## Depleted blood plasma proteome of patients with newly diagnosed microscopic polyangiitis (rows 1–335 of 1007)

Fasting blood plasma was taken before treatment from patients newly diagnosed with microscopic polyangiitis, a small-vessel vasculitis driven by anti-neutrophil cytoplasmic antibodies (mostly against myeloperoxidase) that often damages the kidneys. The patients were chosen to span high and low serum triglycerides at diagnosis, and their samples are pooled here. Before digestion, the 14 most abundant plasma proteins, including albumin, IgG, apolipoprotein A-I, haptoglobin, fibrinogen and transferrin, were removed with antibody columns, so the list reflects the less abundant plasma proteome.

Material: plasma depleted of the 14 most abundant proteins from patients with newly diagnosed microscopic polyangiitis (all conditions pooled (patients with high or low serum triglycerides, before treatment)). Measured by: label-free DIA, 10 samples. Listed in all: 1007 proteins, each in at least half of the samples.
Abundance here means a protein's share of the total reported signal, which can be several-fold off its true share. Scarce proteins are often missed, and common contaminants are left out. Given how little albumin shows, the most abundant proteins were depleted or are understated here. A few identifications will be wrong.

| Gene | Protein | Amount (%) |
| --- | --- | --- |
| APCS | Serum amyloid P-component | 8.9 |
| APOC2 | Apolipoprotein C-II | 7.7 |
| A1BG | Alpha-1B-glycoprotein | 3.6 |
| CPN2 | Carboxypeptidase N subunit 2 | 2.5 |
| ORM2 | Alpha-1-acid glycoprotein 2 | 2.2 |
| SERPINA7 | Thyroxine-binding globulin | 1.5 |
| C4B | Complement C4-B | 1.5 |
| IGHA2 | Immunoglobulin heavy constant alpha 2 | 1.3 |
| LUM | Lumican | 1.2 |
| APOM | Apolipoprotein M | 1.2 |
| TTR | Transthyretin | 1.1 |
| ORM1 | Alpha-1-acid glycoprotein 1 | 1 |
| APOC3 | Apolipoprotein C-III | 0.92 |
| IGKV2-29 | Immunoglobulin kappa variable 2-29 | 0.88 |
| SERPINA4 | Kallistatin | 0.86 |
| C4A | Complement C4-A | 0.85 |
| MBL2 | Mannose-binding protein C | 0.85 |
| IGHG1 | Immunoglobulin heavy constant gamma 1 | 0.8 |
| HPX | Hemopexin | 0.78 |
| AGT | Angiotensinogen | 0.75 |
| IGF2 | Insulin-like growth factor 2 | 0.68 |
| APOC1 | Apolipoprotein C-I | 0.57 |
| B2M | Beta-2-microglobulin | 0.57 |
| GPX3 | Glutathione peroxidase 3 | 0.57 |
| IGKV3D-11 | Immunoglobulin kappa variable 3D-11 | 0.55 |
| C2 | Complement C2 | 0.54 |
| HP | Haptoglobin | 0.53 |
| LYZ | Lysozyme C | 0.53 |
| CST3 | Cystatin-C | 0.52 |
| GC | Vitamin D-binding protein | 0.51 |
| C1S | Complement C1s subcomponent | 0.48 |
| IGKV3-20 | Immunoglobulin kappa variable 3-20 | 0.47 |
| CFH | Complement factor H | 0.47 |
| F2 | Prothrombin | 0.45 |
| SERPIND1 | Heparin cofactor 2 | 0.43 |
| RBP4 | Retinol-binding protein 4 | 0.43 |
| SERPING1 | Plasma protease C1 inhibitor | 0.43 |
| KLKB1 | Plasma kallikrein | 0.42 |
| FCN3 | Ficolin-3 | 0.42 |
| AFM | Afamin | 0.42 |
| FGB | Fibrinogen beta chain | 0.41 |
| LCAT | Phosphatidylcholine-sterol acyltransferase | 0.41 |
| SERPINA3 | Alpha-1-antichymotrypsin | 0.4 |
| IGHM | Immunoglobulin heavy constant mu | 0.4 |
| CPN1 | Carboxypeptidase N catalytic chain | 0.39 |
| APOA1 | Apolipoprotein A-I | 0.39 |
| CPB2 | Carboxypeptidase B2 | 0.39 |
| IGHG3 | Immunoglobulin heavy constant gamma 3 | 0.38 |
| ALB | Albumin | 0.37 |
| ITIH2 | Inter-alpha-trypsin inhibitor heavy chain H2 | 0.35 |
| C1RL | Complement C1r subcomponent-like protein | 0.34 |
| VTN | Vitronectin | 0.34 |
| PFN1 | Profilin-1 | 0.34 |
| CD5L | CD5 antigen-like | 0.34 |
| C3 | Complement C3 | 0.33 |
| HBB | Hemoglobin subunit beta | 0.33 |
| C5 | Complement C5 | 0.32 |
| APOA4 | Apolipoprotein A-IV | 0.32 |
| C1QA | Complement C1q subcomponent subunit A | 0.32 |
| PLG | Plasminogen | 0.31 |
| ITIH1 | Inter-alpha-trypsin inhibitor heavy chain H1 | 0.31 |
| CFHR1 | Complement factor H-related protein 1 | 0.31 |
| ITIH4 | Inter-alpha-trypsin inhibitor heavy chain H4 | 0.3 |
| GPLD1 | Phosphatidylinositol-glycan-specific phospholipase D | 0.3 |
| CRP | C-reactive protein | 0.3 |
| APOA2 | Apolipoprotein A-II | 0.29 |
| SERPINC1 | Antithrombin-III | 0.29 |
| HLA-A | HLA class I histocompatibility antigen, A alpha chain | 0.29 |
| APOB | Apolipoprotein B-100 | 0.28 |
| FGG | Fibrinogen gamma chain | 0.28 |
| C9 | Complement component C9 | 0.28 |
| SERPINA1 | Alpha-1-antitrypsin | 0.28 |
| CFB | Complement factor B | 0.28 |
| APOD | Apolipoprotein D | 0.28 |
| SERPINF1 | Pigment epithelium-derived factor | 0.27 |
| C4BPA | C4b-binding protein alpha chain | 0.27 |
| CRISP3 | Cysteine-rich secretory protein 3 | 0.27 |
| IGHV3-7 | Immunoglobulin heavy variable 3-7 | 0.27 |
| TTN | Titin | 0.26 |
| KAT6B | Histone acetyltransferase KAT6B | 0.26 |
| PRG2 | Bone marrow proteoglycan | 0.26 |
| GP1BA | Platelet glycoprotein Ib alpha chain | 0.25 |
| HBA1 | Hemoglobin subunit alpha | 0.25 |
| PON1 | Serum paraoxonase/arylesterase 1 | 0.25 |
| A2M | Alpha-2-macroglobulin | 0.25 |
| IGHV4-34 | Immunoglobulin heavy variable 4-34 | 0.24 |
| AZGP1 | Zinc-alpha-2-glycoprotein | 0.24 |
| LRG1 | Leucine-rich alpha-2-glycoprotein | 0.24 |
| S100A9 | Protein S100-A9 | 0.24 |
| C8G | Complement component C8 gamma chain | 0.24 |
| FN1 | Fibronectin | 0.23 |
| SERPINA6 | Corticosteroid-binding globulin | 0.22 |
| IGLV7-43 | Immunoglobulin lambda variable 7-43 | 0.22 |
| APOH | Beta-2-glycoprotein 1 | 0.22 |
| CLEC3B | Tetranectin | 0.22 |
| SPP1 | Osteopontin | 0.22 |
| C4BPB | C4b-binding protein beta chain | 0.21 |
| UBB | Polyubiquitin-B | 0.21 |
| CNDP1 | Beta-Ala-His dipeptidase | 0.21 |
| ICAM2 | Intercellular adhesion molecule 2 | 0.21 |
| LCP1 | Plastin-2 | 0.21 |
| ACTC1 | Actin, alpha cardiac muscle 1 | 0.21 |
| CD14 | Monocyte differentiation antigen CD14 | 0.21 |
| BCHE | Cholinesterase | 0.2 |
| PROS1 | Vitamin K-dependent protein S | 0.2 |
| IGKV3-7 | Probable non-functional immunoglobulin kappa variable 3-7 | 0.2 |
| APOE | Apolipoprotein E | 0.2 |
| VWF | von Willebrand factor | 0.19 |
| SAA4 | Serum amyloid A-4 protein | 0.19 |
| LBP | Lipopolysaccharide-binding protein | 0.19 |
| SELENOP | Selenoprotein P | 0.19 |
| FETUB | Fetuin-B | 0.19 |
| CFHR3 | Complement factor H-related protein 3 | 0.19 |
| C6 | Complement component C6 | 0.18 |
| LGALS3BP | Galectin-3-binding protein | 0.18 |
| APMAP | Adipocyte plasma membrane-associated protein | 0.18 |
| CP | Ceruloplasmin | 0.18 |
| S100A6 | Protein S100-A6 | 0.18 |
| PLTP | Phospholipid transfer protein | 0.18 |
| C7 | Complement component C7 | 0.18 |
| IGFBP3 | Insulin-like growth factor-binding protein 3 | 0.17 |
| BTD | Biotinidase | 0.17 |
| VASN | Vasorin | 0.17 |
| C8A | Complement component C8 alpha chain | 0.16 |
| PPBP | Platelet basic protein | 0.16 |
| EFEMP1 | EGF-containing fibulin-like extracellular matrix protein 1 | 0.16 |
| ADIPOQ | Adiponectin | 0.16 |
| PROZ | Vitamin K-dependent protein Z | 0.16 |
| SAA1 | Serum amyloid A-1 protein | 0.16 |
| ITIH3 | Inter-alpha-trypsin inhibitor heavy chain H3 | 0.16 |
| JCHAIN | Immunoglobulin J chain | 0.15 |
| FBLN1 | Fibulin-1 | 0.15 |
| ECM1 | Extracellular matrix protein 1 | 0.15 |
| CFHR2 | Complement factor H-related protein 2 | 0.15 |
| FGA | Fibrinogen alpha chain | 0.15 |
| CD44 | CD44 antigen | 0.15 |
| CD93 | Complement component C1q receptor | 0.15 |
| KNG1 | Kininogen-1 | 0.15 |
| CDH5 | Cadherin-5 | 0.15 |
| CFI | Complement factor I | 0.14 |
| FCGR3A | Low affinity immunoglobulin gamma Fc region receptor III-A | 0.14 |
| ICOSLG | ICOS ligand | 0.14 |
| TGFBI | Transforming growth factor-beta-induced protein ig-h3 | 0.14 |
| TIMP1 | Metalloproteinase inhibitor 1 | 0.13 |
| IL1RAP | Interleukin-1 receptor accessory protein | 0.13 |
| QSOX1 | Sulfhydryl oxidase 1 | 0.13 |
| F5 | Coagulation factor V | 0.13 |
| IGFALS | Insulin-like growth factor-binding protein complex acid labile subunit | 0.13 |
| IGHA1 | Immunoglobulin heavy constant alpha 1 | 0.13 |
| PZP | Pregnancy zone protein | 0.13 |
| HGFAC | Hepatocyte growth factor activator serine protease | 0.13 |
| SHBG | Sex hormone-binding globulin | 0.12 |
| OAF | Out at first protein homolog | 0.12 |
| PROCR | Endothelial protein C receptor | 0.12 |
| CST6 | Cystatin-M | 0.12 |
| PKLR | Pyruvate kinase PKLR | 0.12 |
| SERPINA10 | Protein Z-dependent protease inhibitor | 0.12 |
| PCYOX1 | Prenylcysteine oxidase 1 | 0.12 |
| ANPEP | Aminopeptidase N | 0.12 |
| HSPA1A | Heat shock 70 kDa protein 1A | 0.12 |
| CDH13 | Cadherin-13 | 0.12 |
| LYVE1 | Lymphatic vessel endothelial hyaluronic acid receptor 1 | 0.12 |
| HABP2 | Factor VII-activating protease | 0.12 |
| IGLL5 | Immunoglobulin lambda-like polypeptide 5 | 0.11 |
| F9 | Coagulation factor IX | 0.11 |
| RNASE4 | Ribonuclease 4 | 0.11 |
| TF | Serotransferrin | 0.11 |
| PI16 | Peptidase inhibitor 16 | 0.11 |
| C1R | Complement C1r subcomponent | 0.11 |
| CLU | Clusterin | 0.11 |
| ROR1 | Inactive tyrosine-protein kinase transmembrane receptor ROR1 | 0.11 |
| ATRN | Attractin | 0.11 |
| F13B | Coagulation factor XIII B chain | 0.11 |
| PEBP4 | Phosphatidylethanolamine-binding protein 4 | 0.11 |
| APOF | Apolipoprotein F | 0.11 |
| ALCAM | CD166 antigen | 0.1 |
| GGH | Gamma-glutamyl hydrolase | 0.1 |
| S100A4 | Protein S100-A4 | 0.1 |
| CALM1 | Calmodulin-1 | 0.1 |
| F12 | Coagulation factor XII | 0.1 |
| C8B | Complement component C8 beta chain | 0.099 |
| S100A8 | Protein S100-A8 | 0.097 |
| CA2 | Carbonic anhydrase 2 | 0.095 |
| HRG | Histidine-rich glycoprotein | 0.094 |
| CFP | Properdin | 0.093 |
| CADM1 | Cell adhesion molecule 1 | 0.092 |
| F10 | Coagulation factor X | 0.092 |
| GSTO1 | Glutathione S-transferase omega-1 | 0.09 |
| IGKV2D-24 | Probable non-functional immunoglobulin kappa variable 2D-24 | 0.088 |
| PSMB3 | Proteasome subunit beta type-3 | 0.087 |
| CA1 | Carbonic anhydrase 1 | 0.086 |
| SERPINA5 | Plasma serine protease inhibitor | 0.086 |
| IGFBP5 | Insulin-like growth factor-binding protein 5 | 0.085 |
| CTSD | Cathepsin D | 0.085 |
| IGHV3-30 | Immunoglobulin heavy variable 3-30 | 0.084 |
| IGFBP2 | Insulin-like growth factor-binding protein 2 | 0.083 |
| CHGA | Chromogranin-A | 0.083 |
| CFD | Complement factor D | 0.083 |
| CTBS | Di-N-acetylchitobiase | 0.083 |
| PRNP | Major prion protein | 0.082 |
| FUCA1 | Tissue alpha-L-fucosidase | 0.082 |
| PLA2G7 | Platelet-activating factor acetylhydrolase | 0.081 |
| LDHB | L-lactate dehydrogenase B chain | 0.081 |
| GUCA2A | Guanylin | 0.081 |
| LDHA | L-lactate dehydrogenase A chain | 0.081 |
| GSN | Gelsolin | 0.08 |
| DBH | Dopamine beta-hydroxylase | 0.08 |
| PSMA4 | Proteasome subunit alpha type-4 | 0.077 |
| CCL14 | C-C motif chemokine 14 | 0.077 |
| F13A1 | Coagulation factor XIII A chain | 0.077 |
| PRDX2 | Peroxiredoxin-2 | 0.076 |
| ICAM3 | Intercellular adhesion molecule 3 | 0.075 |
| LMAN2 | Vesicular integral-membrane protein VIP36 | 0.075 |
| IGHV6-1 | Immunoglobulin heavy variable 6-1 | 0.074 |
| PRG4 | Proteoglycan 4 | 0.074 |
| APOL1 | Apolipoprotein L1 | 0.074 |
| ISLR | Immunoglobulin superfamily containing leucine-rich repeat protein | 0.073 |
| IGFBP4 | Insulin-like growth factor-binding protein 4 | 0.073 |
| AHSG | Alpha-2-HS-glycoprotein | 0.073 |
| SELL | L-selectin | 0.072 |
| IGLV1-47 | Immunoglobulin lambda variable 1-47 | 0.072 |
| LAMP2 | Lysosome-associated membrane glycoprotein 2 | 0.071 |
| ANGPTL3 | Angiopoietin-related protein 3 | 0.071 |
| EEF1A1 | Elongation factor 1-alpha 1 | 0.07 |
| KRT19 | Keratin, type I cytoskeletal 19 | 0.07 |
| ALDOA | Fructose-bisphosphate aldolase A | 0.07 |
| COLEC11 | Collectin-11 | 0.069 |
| ICAM1 | Intercellular adhesion molecule 1 | 0.069 |
| CORO1A | Coronin-1A | 0.069 |
| COL18A1 | Collagen alpha-1(XVIII) chain | 0.069 |
| VCL | Vinculin | 0.067 |
| CTSZ | Cathepsin Z | 0.067 |
| ENO1 | Alpha-enolase | 0.066 |
| VCAM1 | Vascular cell adhesion protein 1 | 0.066 |
| TAGLN2 | Transgelin-2 | 0.065 |
| GAPDH | Glyceraldehyde-3-phosphate dehydrogenase | 0.065 |
| DAG1 | Dystroglycan 1 | 0.064 |
| CFHR5 | Complement factor H-related protein 5 | 0.064 |
| OSMR | Oncostatin-M-specific receptor subunit beta | 0.064 |
| PLXDC2 | Plexin domain-containing protein 2 | 0.064 |
| ALDOB | Fructose-bisphosphate aldolase B | 0.064 |
| CCL18 | C-C motif chemokine 18 | 0.064 |
| ASGR2 | Asialoglycoprotein receptor 2 | 0.063 |
| SPP2 | Secreted phosphoprotein 24 | 0.063 |
| TNXB | Tenascin-X | 0.063 |
| PRDX6 | Peroxiredoxin-6 | 0.063 |
| SAA2 | Serum amyloid A-2 protein | 0.063 |
| MASP1 | Mannan-binding lectin serine protease 1 | 0.062 |
| CD163 | Scavenger receptor cysteine-rich type 1 protein M130 | 0.062 |
| PSMB1 | Proteasome subunit beta type-1 | 0.062 |
| INHBC | Inhibin beta C chain | 0.062 |
| CSTB | Cystatin-B | 0.061 |
| DSG2 | Desmoglein-2 | 0.061 |
| PKM | Pyruvate kinase PKM | 0.06 |
| ARPC3 | Actin-related protein 2/3 complex subunit 3 | 0.059 |
| SERPINF2 | Alpha-2-antiplasmin | 0.059 |
| YWHAB | 14-3-3 protein beta/alpha | 0.058 |
| COLEC10 | Collectin-10 | 0.057 |
| PSMB4 | Proteasome subunit beta type-4 | 0.057 |
| CAT | Catalase | 0.056 |
| EXTL2 | Exostosin-like 2 | 0.056 |
| ROBO4 | Roundabout homolog 4 | 0.056 |
| DDT | D-dopachrome decarboxylase | 0.056 |
| HSP90AB1 | Heat shock protein HSP 90-beta | 0.056 |
| TNC | Tenascin | 0.056 |
| PLEK | Pleckstrin | 0.055 |
| GPNMB | Transmembrane glycoprotein NMB | 0.055 |
| OLFM1 | Noelin | 0.055 |
| MASP2 | Mannan-binding lectin serine protease 2 | 0.054 |
| POSTN | Periostin | 0.054 |
| SH3BGRL | Adapter SH3BGRL | 0.054 |
| BST1 | ADP-ribosyl cyclase/cyclic ADP-ribose hydrolase 2 | 0.054 |
| SERPINA11 | Serpin A11 | 0.054 |
| B4GALT1 | Beta-1,4-galactosyltransferase 1 | 0.054 |
| PLS3 | Plastin-3 | 0.054 |
| DSTN | Destrin | 0.053 |
| VSIG4 | V-set and immunoglobulin domain-containing protein 4 | 0.053 |
| IGFBP6 | Insulin-like growth factor-binding protein 6 | 0.053 |
| CD46 | Membrane cofactor protein | 0.053 |
| ARPC4 | Actin-related protein 2/3 complex subunit 4 | 0.053 |
| TMSB4X | Thymosin beta-4 | 0.053 |
| TXN | Thioredoxin | 0.053 |
| LAMP1 | Lysosome-associated membrane glycoprotein 1 | 0.052 |
| IGHV1-3 | Immunoglobulin heavy variable 1-3 | 0.051 |
| CRTAC1 | Cartilage acidic protein 1 | 0.051 |
| FAH | Fumarylacetoacetase | 0.051 |
| HAVCR2 | Hepatitis A virus cellular receptor 2 | 0.051 |
| CLIC1 | Chloride intracellular channel protein 1 | 0.051 |
| IGHV3-49 | Immunoglobulin heavy variable 3-49 | 0.05 |
| FGL1 | Fibrinogen-like protein 1 | 0.049 |
| PCOLCE | Procollagen C-endopeptidase enhancer 1 | 0.049 |
| AXL | Tyrosine-protein kinase receptor UFO | 0.049 |
| MST1 | Hepatocyte growth factor-like protein | 0.049 |
| FGFR1 | Fibroblast growth factor receptor 1 | 0.048 |
| FUCA2 | Plasma alpha-L-fucosidase | 0.048 |
| CRKL | Crk-like protein | 0.048 |
| PSMB9 | Proteasome subunit beta type-9 | 0.047 |
| MRC1 | Macrophage mannose receptor 1 | 0.047 |
| F7 | Coagulation factor VII | 0.047 |
| PPIA | Peptidyl-prolyl cis-trans isomerase A | 0.047 |
| GNPTG | N-acetylglucosamine-1-phosphotransferase subunit gamma | 0.047 |
| COL15A1 | Collagen alpha-1(XV) chain | 0.047 |
| PDIA3 | Protein disulfide-isomerase A3 | 0.047 |
| GOLM1 | Golgi membrane protein 1 | 0.046 |
| CFL1 | Cofilin-1 | 0.046 |
| GSR | Glutathione reductase, mitochondrial | 0.046 |
| FABP1 | Fatty acid-binding protein, liver | 0.046 |
| GDI1 | Rab GDP dissociation inhibitor alpha | 0.046 |
| AMY2A | Pancreatic alpha-amylase | 0.046 |
| COTL1 | Coactosin-like protein | 0.046 |
| ARF4 | ADP-ribosylation factor 4 | 0.045 |
| CNTN1 | Contactin-1 | 0.045 |
| PTGDS | Prostaglandin-H2 D-isomerase | 0.045 |
| IGLV1-40 | Immunoglobulin lambda variable 1-40 | 0.045 |
| IGHD | Immunoglobulin heavy constant delta | 0.044 |
| AOC3 | Amine oxidase [copper-containing] 3 | 0.044 |
| CD59 | CD59 glycoprotein | 0.044 |
| PON3 | Serum paraoxonase/lactonase 3 | 0.044 |
| EEF1G | Elongation factor 1-gamma | 0.044 |
| WDR1 | WD repeat-containing protein 1 | 0.044 |
| P4HB | Protein disulfide-isomerase | 0.044 |
| CD109 | CD109 antigen | 0.044 |
| NCAM1 | Neural cell adhesion molecule 1 | 0.043 |
| F11 | Coagulation factor XI | 0.043 |
| NRP1 | Neuropilin-1 | 0.043 |
| TUBA4A | Tubulin alpha-4A chain | 0.043 |
| H6PD | GDH/6PGL endoplasmic bifunctional protein | 0.043 |
| PKP1 | Plakophilin-1 | 0.042 |
| MCAM | Cell surface glycoprotein MUC18 | 0.042 |
| PEPD | Xaa-Pro dipeptidase | 0.042 |
| ACP1 | Low molecular weight phosphotyrosine protein phosphatase | 0.042 |
| HSP90AA1 | Heat shock protein HSP 90-alpha | 0.041 |
| MYL6 | Myosin light polypeptide 6 | 0.041 |
| ADGRL4 | Adhesion G protein-coupled receptor L4 | 0.041 |
| COMP | Cartilage oligomeric matrix protein | 0.041 |

Serum amyloid P component, apolipoproteins C-II, C-III, C-I and M, complement components and protease inhibitors such as kallistatin and heparin cofactor 2 rank near the top, as expected once the dominant proteins are removed. Albumin and apolipoprotein A-I, both depletion targets, sit well below them; this reflects the depletion rather than their true plasma levels. Alpha-1-acid glycoprotein, another target, still ranks high, so depletion was incomplete. Cellular proteins such as alpha-enolase and clathrin heavy chain probably come from platelets or other blood cells carried into the plasma. Values are each protein's share of the total signal, not absolute amounts.